# Chlamydomonas reinhardtii CHLRE_11g476550v5 – Enoyl reductase (ER) domain-containing protein

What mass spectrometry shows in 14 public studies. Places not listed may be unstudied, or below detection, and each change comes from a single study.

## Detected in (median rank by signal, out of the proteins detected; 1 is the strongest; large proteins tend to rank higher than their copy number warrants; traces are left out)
- cultured cells [#630 of 2400 (14 studies, middle half 540 to 670)]

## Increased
- Chlamydomonas reinhardtii CC-4349 cells grown photoautotrophically | very low CO2 (24 h) vs high CO2, in wild type | 1.6-fold (n=6)
- Chlamydomonas reinhardtii CC-4349 cells grown photoautotrophically | very low CO2 (24 h) vs high CO2, in CP12 deletion mutant | 1.6-fold (n=6)